**YML082W (Putative cystathionine gamma-synthase YML082W) in Saccharomyces cerevisiae**

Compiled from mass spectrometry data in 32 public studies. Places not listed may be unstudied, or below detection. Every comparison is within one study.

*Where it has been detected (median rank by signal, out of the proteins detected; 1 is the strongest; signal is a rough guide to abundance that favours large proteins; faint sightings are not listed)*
- cultured cells | rank 2200 of 3800 (29 studies, middle half 1900 to 2500)

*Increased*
- Saccharomyces cerevisiae cells | 42 °C for 60 min vs 25 °C, Hsf1-depleted Msn2/4-deleted cells | quantified only in Mutant pellet 42C (n=3)
- Saccharomyces cerevisiae W303-derived yeast cells | atg13 deletion vs wild type, both under nitrogen starvation | 1.5× (n=3)
- clarified lysate of Saccharomyces cerevisiae BY4742 cells from log-phase culture | desiccated and rehydrated soluble fraction vs total lysate | 1.7× (n=3)

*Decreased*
- wild-type Saccharomyces cerevisiae cells grown in SCD medium | tunicamycin (4 h) vs untreated | 1.8× (n=4)
- wild-type Saccharomyces cerevisiae cells grown in SCD medium | tunicamycin (4 h) vs untreated, in rpn4 deletion cells | 1.8× (n=4)

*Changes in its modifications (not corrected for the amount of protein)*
- S172 phosphorylation (Q04533): Saccharomyces cerevisiae cells grown in SD medium | 8 days of starvation vs exponential growth, both untreated | quantified only in day 8 untreated (n=3)